**Proteome of CD45-negative, CD200-positive cells sorted from human CYLD cutaneous syndrome skin tumours (rows 1–309 of 6491)**

CYLD cutaneous syndrome is an inherited condition caused by germline loss of CYLD, a deubiquitinase that restrains NF-κB signalling. People with it develop multiple skin tumours of hair-follicle origin, such as cylindromas, spiradenomas and trichoepitheliomas. Cells were dissociated from these tumours and sorted by flow cytometry to remove CD45-positive immune cells and keep CD200-positive cells, a marker of tumour-initiating keratinocytes, before the whole-cell proteome was measured.

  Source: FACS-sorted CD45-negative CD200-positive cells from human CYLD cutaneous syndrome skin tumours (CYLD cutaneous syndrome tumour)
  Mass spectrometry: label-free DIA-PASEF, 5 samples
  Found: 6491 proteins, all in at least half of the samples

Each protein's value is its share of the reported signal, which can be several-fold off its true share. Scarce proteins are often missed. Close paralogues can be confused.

| Rank | Gene | Description | Amount (%) |
| --- | --- | --- | --- |
| 1 | H3-7 | Histone H3-7 | 2.6 |
| 2 | H4C1 | Histone H4 | 2.2 |
| 3 | ACTG1 | Actin, cytoplasmic 2 | 1.7 |
| 4 | H1-4/H1-3/H1-2 | Histone H1.4 | 0.76 |
| 5 | H1-0 | Histone H1.0 | 0.73 |
| 6 | KRT5 | Keratin, type II cytoskeletal 5 | 0.71 |
| 7 | GAPDH | Glyceraldehyde-3-phosphate dehydrogenase | 0.7 |
| 8 | H3C1/H3-3A/H3C15 | Histone H3.1 | 0.61 |
| 9 | H2BC12L/H2BC5/H2BC26/… | Histone H2B type F-S | 0.57 |
| 10 | PPIA | Peptidyl-prolyl cis-trans isomerase A | 0.57 |
| 11 | H2BC26 | Histone H2B type 3-B | 0.56 |
| 12 | LMNA | Prelamin-A/C | 0.46 |
| 13 | ATP5F1B | ATP synthase F(1) complex subunit beta, mitochondrial | 0.46 |
| 14 | MIF | Macrophage migration inhibitory factor | 0.46 |
| 15 | EEF1A1/EEF1A2 | Elongation factor 1-alpha 1 | 0.45 |
| 16 | PDIA3 | Protein disulfide-isomerase A3 | 0.45 |
| 17 | ATP5F1A | ATP synthase F(1) complex subunit alpha, mitochondrial | 0.44 |
| 18 | TUBA1C | Tubulin alpha-1C chain | 0.43 |
| 19 | HSPA1L | Heat shock 70 kDa protein 1-like | 0.43 |
| 20 | RPS27A | Ubiquitin-ribosomal protein eS31 fusion protein | 0.41 |
| 21 | H2AC7/H2AC6 | Histone H2A type 1-D | 0.4 |
| 22 | HSP90B1 | Endoplasmin | 0.38 |
| 23 | MACROH2A1 | Core histone macro-H2A.1 | 0.35 |
| 24 | SRSF3 | Serine/arginine-rich splicing factor 3 | 0.35 |
| 25 | TUBB4A/TUBB/TUBB4B/… | Tubulin beta-4A chain | 0.35 |
| 26 | H1-5 | Histone H1.5 | 0.34 |
| 27 | MDH2 | Malate dehydrogenase, mitochondrial | 0.32 |
| 28 | ALDH2 | Aldehyde dehydrogenase, mitochondrial | 0.31 |
| 29 | PHB2 | Prohibitin-2 | 0.3 |
| 30 | SLC25A3 | Solute carrier family 25 member 3 | 0.3 |
| 31 | HNRNPU | Heterogeneous nuclear ribonucleoprotein U | 0.29 |
| 32 | ENO1 | Alpha-enolase | 0.29 |
| 33 | TUBB | Tubulin beta chain | 0.28 |
| 34 | HSPA6 | Heat shock 70 kDa protein 6 | 0.28 |
| 35 | KRT17 | Keratin, type I cytoskeletal 17 | 0.28 |
| 36 | SLC25A5/SLC25A4/SLC25A6 | ADP/ATP translocase 2 | 0.27 |
| 37 | RPL6 | Large ribosomal subunit protein eL6 | 0.27 |
| 38 | HSPA1A/HSPA1B | Heat shock 70 kDa protein 1A | 0.26 |
| 39 | CS | Citrate synthase, mitochondrial | 0.25 |
| 40 | PRDX2 | Peroxiredoxin-2 | 0.25 |
| 41 | HSPA5 | Endoplasmic reticulum chaperone BiP | 0.25 |
| 42 | VIM | Vimentin | 0.24 |
| 43 | HNRNPM | Heterogeneous nuclear ribonucleoprotein M | 0.24 |
| 44 | RPS9 | Small ribosomal subunit protein uS4 | 0.23 |
| 45 | ALDH9A1 | 4-trimethylaminobutyraldehyde dehydrogenase | 0.23 |
| 46 | GANAB | Neutral alpha-glucosidase AB | 0.23 |
| 47 | RPS18 | Small ribosomal subunit protein uS13 | 0.23 |
| 48 | HNRNPC | Heterogeneous nuclear ribonucleoproteins C1/C2 | 0.23 |
| 49 | PKM | Pyruvate kinase PKM | 0.22 |
| 50 | PRDX3 | Thioredoxin-dependent peroxide reductase, mitochondrial | 0.22 |
| 51 | HNRNPA2B1 | Heterogeneous nuclear ribonucleoproteins A2/B1 | 0.22 |
| 52 | CTSD | Cathepsin D | 0.21 |
| 53 | LDHA | L-lactate dehydrogenase A chain | 0.21 |
| 54 | HSPA8 | Heat shock cognate 71 kDa protein | 0.21 |
| 55 | TUFM | Elongation factor Tu, mitochondrial | 0.21 |
| 56 | RAN | GTP-binding nuclear protein Ran | 0.2 |
| 57 | PRDX1 | Peroxiredoxin-1 | 0.2 |
| 58 | TPI1 | Triosephosphate isomerase | 0.2 |
| 59 | PEBP1 | Phosphatidylethanolamine-binding protein 1 | 0.2 |
| 60 | PHB1 | Prohibitin 1 | 0.2 |
| 61 | FLNA | Filamin-A | 0.2 |
| 62 | ATP5MF | ATP synthase F(0) complex subunit f, mitochondrial | 0.2 |
| 63 | MACROH2A2 | Core histone macro-H2A.2 | 0.2 |
| 64 | HBB | Hemoglobin subunit beta | 0.2 |
| 65 | H2AX/H2AC21 | Histone H2AX | 0.19 |
| 66 | PLEC | Plectin | 0.19 |
| 67 | HNRNPK | Heterogeneous nuclear ribonucleoprotein K | 0.19 |
| 68 | LMNB2 | Lamin-B2 | 0.19 |
| 69 | RPS13 | Small ribosomal subunit protein uS15 | 0.19 |
| 70 | PGK1 | Phosphoglycerate kinase 1 | 0.19 |
| 71 | TMEM109 | Voltage-gated monoatomic cation channel TMEM109 | 0.18 |
| 72 | LMNB1 | Lamin-B1 | 0.18 |
| 73 | NCL | Nucleolin | 0.18 |
| 74 | DDX39A/DDX39B | ATP-dependent RNA helicase DDX39A | 0.18 |
| 75 | VDAC2 | Non-selective voltage-gated ion channel VDAC2 | 0.17 |
| 76 | PRDX6 | Peroxiredoxin-6 | 0.17 |
| 77 | PPIB | Peptidyl-prolyl cis-trans isomerase B | 0.17 |
| 78 | MAOB | Amine oxidase [flavin-containing] B | 0.17 |
| 79 | CTSB | Cathepsin B | 0.17 |
| 80 | GSTP1 | Glutathione S-transferase P | 0.17 |
| 81 | MT-CO2 | Cytochrome c oxidase subunit 2 | 0.17 |
| 82 | TKT | Transketolase | 0.17 |
| 83 | HSP90AB1 | Heat shock protein HSP 90-beta | 0.16 |
| 84 | ALDH1A1 | Aldehyde dehydrogenase 1A1 | 0.16 |
| 85 | SRSF7 | Serine/arginine-rich splicing factor 7 | 0.16 |
| 86 | HNRNPA1 | Heterogeneous nuclear ribonucleoprotein A1 | 0.16 |
| 87 | MDH1 | Malate dehydrogenase, cytoplasmic | 0.16 |
| 88 | HSPD1 | 60 kDa heat shock protein, mitochondrial | 0.16 |
| 89 | RPL12 | Large ribosomal subunit protein uL11 | 0.16 |
| 90 | H2AZ1/H2AZ2 | Histone H2A.Z | 0.16 |
| 91 | P4HB | Protein disulfide-isomerase | 0.16 |
| 92 | KRT8 | Keratin, type II cytoskeletal 8 | 0.15 |
| 93 | EEF2 | Elongation factor 2 | 0.15 |
| 94 | MYH9 | Myosin-9 | 0.15 |
| 95 | HSPA9 | Stress-70 protein, mitochondrial | 0.15 |
| 96 | HMGB1 | High mobility group protein B1 | 0.15 |
| 97 | H2AC21 | Histone H2A type 2-B | 0.15 |
| 98 | ATP1A1 | Sodium/potassium-transporting ATPase subunit alpha-1 | 0.15 |
| 99 | CBR1 | Carbonyl reductase [NADPH] 1 | 0.15 |
| 100 | ALDH7A1 | Alpha-aminoadipic semialdehyde dehydrogenase | 0.15 |
| 101 | RPS4X | Small ribosomal subunit protein eS4, X isoform | 0.15 |
| 102 | RPL13 | Large ribosomal subunit protein eL13 | 0.15 |
| 103 | RPL35A | Large ribosomal subunit protein eL33 | 0.15 |
| 104 | NIPSNAP2 | Protein NipSnap homolog 2 | 0.15 |
| 105 | ILF3 | Interleukin enhancer-binding factor 3 | 0.15 |
| 106 | KRT10 | Keratin, type I cytoskeletal 10 | 0.15 |
| 107 | HSPB1 | Heat shock protein beta-1 | 0.14 |
| 108 | FTH1 | Ferritin heavy chain | 0.14 |
| 109 | HP1BP3 | Heterochromatin protein 1-binding protein 3 | 0.14 |
| 110 | GPNMB | Transmembrane glycoprotein NMB | 0.14 |
| 111 | YWHAZ | 14-3-3 protein zeta/delta | 0.14 |
| 112 | ANXA5 | Annexin A5 | 0.14 |
| 113 | XRCC6 | X-ray repair cross-complementing protein 6 | 0.14 |
| 114 | H1-10 | Histone H1.10 | 0.14 |
| 115 | GATD3 | Glutamine amidotransferase-like class 1 domain-containing protein 3, mitochondrial | 0.14 |
| 116 | HSPE1 | 10 kDa heat shock protein, mitochondrial | 0.13 |
| 117 | RPL27A | Large ribosomal subunit protein uL15 | 0.13 |
| 118 | SNRPD2 | Small nuclear ribonucleoprotein Sm D2 | 0.13 |
| 119 | NIPSNAP1 | Protein NipSnap homolog 1 | 0.13 |
| 120 | HADHB | Trifunctional enzyme subunit beta, mitochondrial | 0.13 |
| 121 | PYGL/PYGB | Glycogen phosphorylase, liver form | 0.13 |
| 122 | ACTN4 | Alpha-actinin-4 | 0.13 |
| 123 | LGALS3BP | Galectin-3-binding protein | 0.13 |
| 124 | SOD2 | Superoxide dismutase [Mn], mitochondrial | 0.13 |
| 125 | AP3B2 | AP-3 complex subunit beta-2 | 0.13 |
| 126 | DDOST | Dolichyl-diphosphooligosaccharide--protein glycosyltransferase 48 kDa subunit | 0.13 |
| 127 | PARK7 | Parkinson disease protein 7 | 0.13 |
| 128 | RPSA | Small ribosomal subunit protein uS2 | 0.13 |
| 129 | KRT14 | Keratin, type I cytoskeletal 14 | 0.12 |
| 130 | SNRPD3 | Small nuclear ribonucleoprotein Sm D3 | 0.12 |
| 131 | TRIM28 | Transcription intermediary factor 1-beta | 0.12 |
| 132 | CHDH | Choline dehydrogenase, mitochondrial | 0.12 |
| 133 | RPS25 | Small ribosomal subunit protein eS25 | 0.12 |
| 134 | ALDOA | Fructose-bisphosphate aldolase A | 0.12 |
| 135 | CFL1 | Cofilin-1 | 0.12 |
| 136 | HNRNPD | Heterogeneous nuclear ribonucleoprotein D0 | 0.12 |
| 137 | XPNPEP3 | Xaa-Pro aminopeptidase 3 | 0.12 |
| 138 | RPL8 | Large ribosomal subunit protein uL2 | 0.12 |
| 139 | NPM1 | Nucleophosmin | 0.12 |
| 140 | CCT8 | T-complex protein 1 subunit theta | 0.12 |
| 141 | DLST | Dihydrolipoyllysine-residue succinyltransferase component of 2-oxoglutarate dehydrogenase complex, mitochondrial | 0.12 |
| 142 | RALY | RNA-binding protein Raly | 0.12 |
| 143 | EIF4A1/EIF4A2 | Eukaryotic initiation factor 4A-I | 0.12 |
| 144 | RPL22 | Large ribosomal subunit protein eL22 | 0.11 |
| 145 | PTBP1 | Polypyrimidine tract-binding protein 1 | 0.11 |
| 146 | SDHB | Succinate dehydrogenase [ubiquinone] iron-sulfur subunit, mitochondrial | 0.11 |
| 147 | PGAM1 | Phosphoglycerate mutase 1 | 0.11 |
| 148 | RPS3 | Small ribosomal subunit protein uS3 | 0.11 |
| 149 | ATP1B3 | Sodium/potassium-transporting ATPase subunit beta-3 | 0.11 |
| 150 | VDAC1 | Non-selective voltage-gated ion channel VDAC1 | 0.11 |
| 151 | RPS3A | Small ribosomal subunit protein eS1 | 0.11 |
| 152 | RPS6 | Small ribosomal subunit protein eS6 | 0.11 |
| 153 | TSPO | Translocator protein | 0.11 |
| 154 | PRKCSH | Glucosidase 2 subunit beta | 0.11 |
| 155 | RPL28 | Large ribosomal subunit protein eL28 | 0.11 |
| 156 | ALDH6A1 | Methylmalonate-semialdehyde/malonate-semialdehyde dehydrogenase [acylating], mitochondrial | 0.11 |
| 157 | RAP1A | Ras-related protein Rap-1A | 0.11 |
| 158 | KRT2 | Keratin, type II cytoskeletal 2 epidermal | 0.11 |
| 159 | DSP | Desmoplakin | 0.11 |
| 160 | RPL10A | Large ribosomal subunit protein uL1 | 0.11 |
| 161 | TALDO1 | Transaldolase | 0.11 |
| 162 | PRDX5 | Peroxiredoxin-5, mitochondrial | 0.11 |
| 163 | GPX1 | Glutathione peroxidase 1 | 0.11 |
| 164 | DHX9 | ATP-dependent RNA helicase A | 0.11 |
| 165 | LCP1 | Plastin-2 | 0.11 |
| 166 | FBLL1 | RNA 2'-O-methyltransferase FBLL1 | 0.11 |
| 167 | CYC1 | Cytochrome c1, heme protein, mitochondrial | 0.11 |
| 168 | HK1 | Hexokinase-1 | 0.11 |
| 169 | HSD17B10 | 3-hydroxyacyl-CoA dehydrogenase type-2 | 0.11 |
| 170 | RPL4 | Large ribosomal subunit protein uL4 | 0.11 |
| 171 | APMAP | Adipocyte plasma membrane-associated protein | 0.11 |
| 172 | SSBP1 | Single-stranded DNA-binding protein, mitochondrial | 0.11 |
| 173 | PGRMC1 | Membrane-associated progesterone receptor component 1 | 0.1 |
| 174 | KRT6A/KRT6B | Keratin, type II cytoskeletal 6A | 0.1 |
| 175 | CALML3 | Calmodulin-like protein 3 | 0.1 |
| 176 | GOT2 | Aspartate aminotransferase, mitochondrial | 0.1 |
| 177 | LGALS1 | Galectin-1 | 0.1 |
| 178 | VAT1 | Synaptic vesicle membrane protein VAT-1 homolog | 0.1 |
| 179 | SFPQ | Splicing factor, proline- and glutamine-rich | 0.1 |
| 180 | MYL12B/MYL12A | Myosin regulatory light chain 12B | 0.1 |
| 181 | RBM3 | RNA-binding protein 3 | 0.1 |
| 182 | PSMA1 | Proteasome subunit alpha type-1 | 0.099 |
| 183 | COX5B | Cytochrome c oxidase subunit 5B, mitochondrial | 0.098 |
| 184 | VCP | Transitional endoplasmic reticulum ATPase | 0.098 |
| 185 | ANXA2 | Annexin A2 | 0.097 |
| 186 | XRCC5 | X-ray repair cross-complementing protein 5 | 0.097 |
| 187 | CANX | Calnexin | 0.097 |
| 188 | PHGDH | D-3-phosphoglycerate dehydrogenase | 0.097 |
| 189 | ATP5PO | ATP synthase peripheral stalk subunit OSCP, mitochondrial | 0.095 |
| 190 | APRT | Adenine phosphoribosyltransferase | 0.095 |
| 191 | CYCS | Cytochrome c | 0.095 |
| 192 | RPS7 | Small ribosomal subunit protein eS7 | 0.094 |
| 193 | ATP5F1E/ATP5F1EP2 | ATP synthase F(1) complex subunit epsilon, mitochondrial | 0.094 |
| 194 | NDUFA13 | NADH dehydrogenase [ubiquinone] 1 alpha subcomplex subunit 13 | 0.094 |
| 195 | H2AC6 | Histone H2A type 1-C | 0.094 |
| 196 | TST | Thiosulfate sulfurtransferase | 0.094 |
| 197 | RPS11 | Small ribosomal subunit protein uS17 | 0.094 |
| 198 | ACO2 | Aconitate hydratase, mitochondrial | 0.093 |
| 199 | ESD | S-formylglutathione hydrolase | 0.093 |
| 200 | MTHFD1 | C-1-tetrahydrofolate synthase, cytoplasmic | 0.093 |
| 201 | RPS15A | Small ribosomal subunit protein uS8 | 0.093 |
| 202 | RPS16 | Small ribosomal subunit protein uS9 | 0.092 |
| 203 | COX5A | Cytochrome c oxidase subunit 5A, mitochondrial | 0.092 |
| 204 | RPL13A | Large ribosomal subunit protein uL13 | 0.092 |
| 205 | UQCRC1 | Cytochrome b-c1 complex subunit 1, mitochondrial | 0.091 |
| 206 | PFN1 | Profilin-1 | 0.091 |
| 207 | HBA1 | Hemoglobin subunit alpha | 0.091 |
| 208 | ERLIN2 | Erlin-2 | 0.09 |
| 209 | RAB7A | Ras-related protein Rab-7a | 0.09 |
| 210 | RPL15 | Large ribosomal subunit protein eL15 | 0.09 |
| 211 | SUMO3/SUMO2 | Small ubiquitin-related modifier 3 | 0.089 |
| 212 | RPL3 | Large ribosomal subunit protein uL3 | 0.089 |
| 213 | PYGB | Glycogen phosphorylase, brain form | 0.088 |
| 214 | RCN1 | Reticulocalbin-1 | 0.087 |
| 215 | HADHA | Trifunctional enzyme subunit alpha, mitochondrial | 0.087 |
| 216 | HADH | Hydroxyacyl-coenzyme A dehydrogenase, mitochondrial | 0.087 |
| 217 | SNRPE | Small nuclear ribonucleoprotein E | 0.087 |
| 218 | RPL7A | Large ribosomal subunit protein eL8 | 0.087 |
| 219 | ACTN1 | Alpha-actinin-1 | 0.086 |
| 220 | HNRNPR | Heterogeneous nuclear ribonucleoprotein R | 0.086 |
| 221 | RPLP0/RPLP0P6 | Large ribosomal subunit protein uL10 | 0.086 |
| 222 | ILF2 | Interleukin enhancer-binding factor 2 | 0.085 |
| 223 | SFN | 14-3-3 protein sigma | 0.085 |
| 224 | AGA | N(4)-(beta-N-acetylglucosaminyl)-L-asparaginase | 0.085 |
| 225 | PCBP2 | Poly(rC)-binding protein 2 | 0.085 |
| 226 | DDX17 | Probable ATP-dependent RNA helicase DDX17 | 0.085 |
| 227 | RPS23 | Small ribosomal subunit protein uS12 | 0.084 |
| 228 | PDIA4 | Protein disulfide-isomerase A4 | 0.084 |
| 229 | JUP | Junction plakoglobin | 0.084 |
| 230 | RPL14 | Large ribosomal subunit protein eL14 | 0.084 |
| 231 | RPL7 | Large ribosomal subunit protein uL30 | 0.084 |
| 232 | RPL27 | Large ribosomal subunit protein eL27 | 0.084 |
| 233 | EIF4A3 | Eukaryotic initiation factor 4A-III | 0.083 |
| 234 | APEX1 | DNA repair nuclease/redox regulator APEX1 | 0.083 |
| 235 | RBMX/RBMXL1 | RNA-binding motif protein, X chromosome | 0.083 |
| 236 | SNRPB/SNRPN | Small nuclear ribonucleoprotein-associated proteins B and B' | 0.082 |
| 237 | ECHS1 | Enoyl-CoA hydratase, mitochondrial | 0.082 |
| 238 | CLTC | Clathrin heavy chain 1 | 0.082 |
| 239 | AHNAK | Neuroblast differentiation-associated protein AHNAK | 0.081 |
| 240 | HNRNPL | Heterogeneous nuclear ribonucleoprotein L | 0.081 |
| 241 | FABP7 | Fatty acid-binding protein, brain | 0.081 |
| 242 | EEF1G | Elongation factor 1-gamma | 0.081 |
| 243 | RPL11 | Large ribosomal subunit protein uL5 | 0.08 |
| 244 | RPS12 | Small ribosomal subunit protein eS12 | 0.08 |
| 245 | RPL18 | Large ribosomal subunit protein eL18 | 0.08 |
| 246 | RAC1 | Ras-related C3 botulinum toxin substrate 1 | 0.08 |
| 247 | PDIA6 | Protein disulfide-isomerase A6 | 0.08 |
| 248 | PSME1 | Proteasome activator complex subunit 1 | 0.08 |
| 249 | SNRPG | Small nuclear ribonucleoprotein G | 0.08 |
| 250 | ATRX | Transcriptional regulator ATRX | 0.079 |
| 251 | NONO | Non-POU domain-containing octamer-binding protein | 0.079 |
| 252 | UBA1 | Ubiquitin-like modifier-activating enzyme 1 | 0.078 |
| 253 | RPL21 | Large ribosomal subunit protein eL21 | 0.077 |
| 254 | TFAM | Transcription factor A, mitochondrial | 0.077 |
| 255 | CYP27A1 | Sterol 26-hydroxylase, mitochondrial | 0.077 |
| 256 | ACADVL | Very long-chain specific acyl-CoA dehydrogenase, mitochondrial | 0.077 |
| 257 | ATP5F1C | ATP synthase F(1) complex subunit gamma, mitochondrial | 0.076 |
| 258 | UQCRC2 | Cytochrome b-c1 complex subunit 2, mitochondrial | 0.076 |
| 259 | AK3 | GTP:AMP phosphotransferase AK3, mitochondrial | 0.076 |
| 260 | RPL10 | Large ribosomal subunit protein uL16 | 0.076 |
| 261 | CKAP4 | Cytoskeleton-associated protein 4 | 0.076 |
| 262 | CTNNB1 | Catenin beta-1 | 0.076 |
| 263 | ACTA2/ACTA1 | Actin, aortic smooth muscle | 0.076 |
| 264 | ECHDC3 | Enoyl-CoA hydratase domain-containing protein 3, mitochondrial | 0.075 |
| 265 | PTBP2 | Polypyrimidine tract-binding protein 2 | 0.075 |
| 266 | ETFA | Electron transfer flavoprotein subunit alpha, mitochondrial | 0.075 |
| 267 | RAC2/RAC3/RAC1 | Ras-related C3 botulinum toxin substrate 2 | 0.075 |
| 268 | LMAN1 | Protein ERGIC-53 | 0.074 |
| 269 | RPN1 | Dolichyl-diphosphooligosaccharide--protein glycosyltransferase subunit 1 | 0.074 |
| 270 | NFIB | Nuclear factor 1 B-type | 0.074 |
| 271 | RPS2 | Small ribosomal subunit protein uS5 | 0.074 |
| 272 | NDUFV2 | NADH dehydrogenase [ubiquinone] flavoprotein 2, mitochondrial | 0.074 |
| 273 | RPS26 | Small ribosomal subunit protein eS26 | 0.074 |
| 274 | TRAP1 | Heat shock protein 75 kDa, mitochondrial | 0.074 |
| 275 | DPP7 | Dipeptidyl peptidase 2 | 0.073 |
| 276 | FKBP1A | Peptidyl-prolyl cis-trans isomerase FKBP1A | 0.073 |
| 277 | RNH1 | Ribonuclease inhibitor | 0.073 |
| 278 | ALB | Albumin | 0.073 |
| 279 | AHCY | Adenosylhomocysteinase | 0.073 |
| 280 | RAB15 | Ras-related protein Rab-15 | 0.072 |
| 281 | DECR1 | 2,4-dienoyl-CoA reductase [(3E)-enoyl-CoA-producing], mitochondrial | 0.072 |
| 282 | VDAC3 | Non-selective voltage-gated ion channel VDAC3 | 0.072 |
| 283 | TRIM29 | Tripartite motif-containing protein 29 | 0.072 |
| 284 | PRCP | Lysosomal Pro-X carboxypeptidase | 0.072 |
| 285 | CSTB | Cystatin-B | 0.071 |
| 286 | RPL23A | Large ribosomal subunit protein uL23 | 0.071 |
| 287 | HNRNPUL2 | Heterogeneous nuclear ribonucleoprotein U-like protein 2 | 0.071 |
| 288 | ITGB4 | Integrin beta-4 | 0.071 |
| 289 | SGSH | N-sulphoglucosamine sulphohydrolase | 0.07 |
| 290 | KHDRBS1 | KH domain-containing, RNA-binding, signal transduction-associated protein 1 | 0.07 |
| 291 | PRKDC | DNA-dependent protein kinase catalytic subunit | 0.07 |
| 292 | MATR3 | Matrin-3 | 0.069 |
| 293 | RACK1 | Small ribosomal subunit protein RACK1 | 0.069 |
| 294 | PAFAH1B3 | Platelet-activating factor acetylhydrolase IB subunit alpha1 | 0.069 |
| 295 | FH | Fumarate hydratase, mitochondrial | 0.069 |
| 296 | KHSRP | Far upstream element-binding protein 2 | 0.069 |
| 297 | H2BC5/H2BC26/H2BC14/… | Histone H2B type 1-D | 0.069 |
| 298 | TAPBP | Tapasin | 0.068 |
| 299 | ATP5F1D | ATP synthase F(1) complex subunit delta, mitochondrial | 0.068 |
| 300 | ANXA6 | Annexin A6 | 0.068 |
| 301 | TMEM43 | Transmembrane protein 43 | 0.068 |
| 302 | RPL9 | Large ribosomal subunit protein uL6 | 0.068 |
| 303 | RPL26/RPL26L1 | Large ribosomal subunit protein uL24 | 0.067 |
| 304 | PCBP1 | Poly(rC)-binding protein 1 | 0.067 |
| 305 | HNRNPA3 | Heterogeneous nuclear ribonucleoprotein A3 | 0.067 |
| 306 | RPS8 | Small ribosomal subunit protein eS8 | 0.067 |
| 307 | SERPINH1 | Serpin H1 | 0.066 |
| 308 | RPS19 | Small ribosomal subunit protein eS19 | 0.066 |
| 309 | HSP90AA1 | Heat shock protein HSP 90-alpha | 0.066 |

Histones, actin, GAPDH and mitochondrial ATP synthase subunits lead the list, alongside the basal and hair-follicle keratins KRT5 and KRT17, consistent with epithelial tumour cells of follicular character. The stress-inducible chaperones HSPA6, HSPA1A/HSPA1B and HSPA1L rank high, which may partly reflect tissue dissociation and cell sorting rather than the tumour's resting state.